**Protein composition of Naja ashei venom recovered from size-exclusion and ion-exchange chromatography fractions**

Venom of the large brown spitting cobra, Naja ashei, was separated first by size-exclusion chromatography and then by cation-exchange chromatography to purify individual toxins. The fractions were digested with trypsin and analysed by label-free mass spectrometry, and each protein's share of the total protein signal from all fractions is combined here. Cobra venoms are typically dominated by three-finger toxins, such as cytotoxins and neurotoxins, and by secreted phospholipases A2.

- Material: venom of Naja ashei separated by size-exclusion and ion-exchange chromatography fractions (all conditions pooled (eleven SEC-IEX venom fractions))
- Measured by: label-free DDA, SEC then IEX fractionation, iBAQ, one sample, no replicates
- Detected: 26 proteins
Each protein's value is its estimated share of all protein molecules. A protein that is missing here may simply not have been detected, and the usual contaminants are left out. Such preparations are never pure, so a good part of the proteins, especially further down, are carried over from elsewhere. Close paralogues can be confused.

| id | name | organism | share (%) |
| --- | --- | --- | --- |
| P00605 | Phospholipase A2 'basic' | Naja ashei | 36 |
| P01468 | Cytotoxin 1 | Naja ashei | 32 |
| P00603 | Basic phospholipase A2 CM-II | Naja ashei | 14 |
| P25517 | Cytotoxin 5 | Naja ashei | 12 |
| Q4VRI5 | Phospholipase A2 OS1 | Oxyuranus scutellatus | 2 |
| P0DSN1 | Naniproin | Naja ashei | 0.64 |
| ENDOD1 | Endonuclease domain-containing 1 protein | Ophiophagus hannah | 0.61 |
| P84807 | Cysteine-rich venom protein 25-A | Naja ashei | 0.5 |
| D3TTC2 | Zinc metalloproteinase-disintegrin-like atragin | Naja ashei | 0.35 |
| P01452 | Cytotoxin 4 | Naja ashei | 0.33 |
| Q7T1K6 | Cysteine-rich venom protein natrin-1 | Naja ashei | 0.27 |
| P01399 | Weak toxin CM-13b | Naja ashei | 0.18 |
| F2Q6F2 | Cysteine-rich seceretory protein Dr-CRPK | Daboia russelii | 0.18 |
| A0A346CM05 | Cysteine rich secretory protein 2 | Ahaetulla prasina | 0.094 |
| P01400 | Weak toxin S4C11 | Naja ashei | 0.086 |
| P01140 | Venom nerve growth factor | Naja ashei | 0.085 |
| P00601 | Acidic phospholipase A2 DE-III | Naja ashei | 0.058 |
| P01431 | Short neurotoxin 1 | Naja ashei | 0.0033 |
| A0A194AS47 | Metalloproteinase type III 2 | Micrurus tener | 0.0032 |
| V8PER7 | Putative C3orf63-like protein | Ophiophagus hannah | 0.0026 |
| J3S836 | Venom factor | Naja ashei | 0.0011 |
| U3FZ98 | Mesencephalic astrocyte-derived neurotrophic factor-like protein | Micrurus fulvius | 0.00091 |
| A0A2D4HNK1 | Vascular endothelial growth factor A isoform 2 | Micrurus lemniscatus | 0.00089 |
| V8NCP7 | PDGF_2 domain-containing protein | Ophiophagus hannah | 0.00088 |
| V8NYG1 | Glyco_18 domain-containing protein | Ophiophagus hannah | 0.00073 |
| Q10749 | Snake venom metalloproteinase-disintegrin-like mocarhagin | Naja ashei | 0.00035 |

Basic phospholipases A2 and cytotoxins, a cell-membrane-lysing group of three-finger toxins, account for most of the signal, with cysteine-rich secretory proteins, snake venom metalloproteinases and venom nerve growth factor far behind. Few Naja ashei sequences were in the search database, so most identifications are homologues from other snakes such as Naja mossambica and Ophiophagus hannah. The values are molar shares of the total identified protein, not absolute amounts. Because they come from pooled chromatographic fractions, uneven recovery across fractions may make the proportions differ from those in crude venom.